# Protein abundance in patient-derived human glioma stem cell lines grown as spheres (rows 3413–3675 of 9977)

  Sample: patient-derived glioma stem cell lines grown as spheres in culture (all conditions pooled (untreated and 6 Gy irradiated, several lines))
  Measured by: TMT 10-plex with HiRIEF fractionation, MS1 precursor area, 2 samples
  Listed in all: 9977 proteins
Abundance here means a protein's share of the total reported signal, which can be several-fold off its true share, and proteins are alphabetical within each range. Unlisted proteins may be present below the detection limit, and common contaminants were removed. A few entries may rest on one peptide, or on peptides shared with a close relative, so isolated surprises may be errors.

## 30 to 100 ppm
  ABHD11
  ABHD12
  ABI2
  ADAM10
  ADAM9
  ADCYAP1R1
  AFTPH
  ALAD
  ALG8
  AMPH
  ANKRD27
  AP1S2
  APC
  APOL2
  AQR
  ARFIP1
  ARL2BP
  AS3MT
  ATG16L1
  ATG4B
  ATP11B
  ATP5F1EP2
  ATRIP
  BAZ1A
  BCKDK
  BLOC1S5
  BMS1
  BRAT1
  BSDC1
  BUD23
  C1D
  C1GALT1C1
  C5orf24
  CA12
  CASP7
  CBL
  CCDC22
  CCNC
  CDC27
  CDKN2AIP
  CEP112
  CFAP36
  CLIP1
  CLPTM1L
  CNOT11
  COL12A1
  CTU1
  CWF19L1
  CYBRD1
  CYP2U1
  DAGLB
  DBT
  DCUN1D1
  DCUN1D5
  DDX52
  DENND10
  DES
  DHX33
  DHX35
  DHX8
  DNAJC17
  DOHH
  DUSP4
  EARS2
  EEF2K
  EHBP1
  EIF2B5
  EMC7
  ENC1
  EP400
  EPB41L5
  EXOSC7
  EXOSC8
  FAH
  FARP2
  FAT3
  FBXL2
  FHIP2A
  FNDC3B
  FNTB
  FRMD4A
  FUNDC2
  GAK
  GHITM
  GLB1
  GLRX
  GNG2
  GON4L
  GOSR2
  GPX7
  GRB10
  GSDME
  GTF3C3
  H1-3
  HDAC3
  HERC2
  HSD17B11
  IGBP1
  ILVBL
  INTS6
  IPO11
  ITGB5
  ITM2C
  ITSN1
  JAM3
  JUP
  KANK2
  KAT7
  KYNU
  LPCAT2
  LRP8
  MAIP1
  MAP3K20
  MAPK12
  MAPK8IP3
  MAZ
  MBTD1
  MCC
  MCUR1
  METTL2B
  MGME1
  MIEN1
  MPC2
  MPG
  MPHOSPH6
  MRPL20
  MRPL43
  MRTFB
  MSH3
  MSI1
  MYL6B
  MYO5B
  NAGLU
  NAP1L5
  NAV1
  NCK2
  NCS1
  NCSTN
  NDC1
  NDE1
  NDST1
  NDUFB4
  NDUFB6
  NDUFS5
  NEDD4L
  NEK9
  NELFE
  NFIB
  NIPSNAP3A
  NPTN
  NSUN5
  NTMT1
  NUSAP1
  ORM1
  OSBPL11
  OTUD4
  OXR1
  PAK4
  PALS1
  PANX2
  PAPSS2
  PARN
  PAXX
  PCCA
  PCYT1A
  PDCD4
  PDGFRA
  PDLIM7
  PEX5
  PGAP1
  PGM2L1
  PHRF1
  PI4K2A
  PIH1D1
  PIP4K2B
  PKN1
  PKN2
  PLXNB3
  PNMA1
  PNO1
  POGZ
  POLA1
  POLR2L
  POSTN
  PPIL4
  PPIP5K2
  PPP3CA
  PRKAB1
  PRPF40A
  PRPS2
  PTCD3
  Q6ZSR9 Uncharacterized protein FLJ45252
  RAB24
  RABEP2
  RAD18
  RALB
  RALGAPA1
  REPS1
  RER1
  RFX5
  RNF214
  RPP30
  RREB1
  RUFY1
  SDE2
  SDSL
  SEC14L2
  SEC24B
  SELENOS
  SERINC1
  SGTB
  SIPA1L2
  SLC39A13
  SLC44A1
  SLC4A1AP
  SMARCA2
  SMARCD1
  SMC6
  SNRNP27
  SNX14
  SNX4
  SNX8
  SPATS2
  SRP19
  SS18
  ST3GAL2
  STRN4
  SUPT5H
  SYNJ1
  SYVN1
  TBC1D8
  TBCC
  TBK1
  TLE1
  TMED1
  TMEM230
  TMUB1
  TOR1A
  TRAPPC4
  TRAPPC9
  TSC22D1
  TSPAN11
  TTC19
  TUT7
  UBA5
  UBE2S
  UBE3C
  UFSP2
  UGGT2
  URI1
  VAV2
  VPS16
  VTI1B
  WASHC4
  WDR48
  ZC3HAV1L
  ZFYVE1
  ZNF385A
  ZNF428
  ZNF462
  ZNF512B
  ZNF598
  ZNF622